**Non3 Ribosome production factor 2 homolog in Drosophila melanogaster [Q9VEB3]**

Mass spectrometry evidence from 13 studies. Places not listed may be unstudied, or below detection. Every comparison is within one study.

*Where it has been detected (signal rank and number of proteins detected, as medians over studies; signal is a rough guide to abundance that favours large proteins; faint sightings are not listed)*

S2R+ cells: #1600 of 4200 (1 study)
prepupa: #2600 of 6900 (1 study)
larva: #2600 of 5100 (2 studies, 2300 to 3000)
head: #3500 of 5800 (2 studies, 3000 to 3900)
testis: #3600 of 5700 (1 study)

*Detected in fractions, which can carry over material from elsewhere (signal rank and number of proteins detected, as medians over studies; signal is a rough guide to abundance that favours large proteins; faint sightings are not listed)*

ovarian somatic cells, chromatin: #140 of 690 (1 study)
L2-4 cells, final pellet: #320 of 3300 (1 study)
L2-4 cells, chromatin: #540 of 3400 (1 study)
embryo, nucleus: #630 of 3600 (1 study)
Kc167 cells, nucleus: #640 of 3600 (1 study)
L2-4 cells, membranes: #700 of 3900 (1 study)
L2-4 cells, cytoplasm: #680 of 3300 (1 study)
S2 cells, lipid droplets: #800 of 4100 (1 study)
L2-4 cells, soluble nuclear extract: #880 of 3800 (1 study)

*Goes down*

P. entomophila infection (6 h) vs uninfected, in dissected guts of adult male Drosophila melanogaster: 1.6× (n=5)

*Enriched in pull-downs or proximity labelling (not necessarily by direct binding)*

H2A.Z-FlagHA pull-down vs control pull-down, in anti-FLAG pull-downs from Drosophila melanogaster ovaries: 13× (n=3)